**pra, Protein activator, Pseudomonas aeruginosa**

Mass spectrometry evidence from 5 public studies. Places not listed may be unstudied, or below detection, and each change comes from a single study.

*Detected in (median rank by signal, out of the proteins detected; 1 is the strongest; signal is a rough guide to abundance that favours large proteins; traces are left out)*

- pellicle biofilm  rank 270 of 1800 (1 study)
- cultured cells  rank 2300 of 4100 (3 studies, 810 to 2900)

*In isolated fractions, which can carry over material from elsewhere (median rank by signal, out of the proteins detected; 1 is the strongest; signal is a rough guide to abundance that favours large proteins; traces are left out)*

- cultured cells, culture medium  rank 100 of 520 (2 studies, 39 to 170)

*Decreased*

- nutrient-replete growth vs 48 h nitrogen starvation — Pseudomonas aeruginosa UCBPP-PA14 cells in MOPS minimal medium — 3.8× (n=4)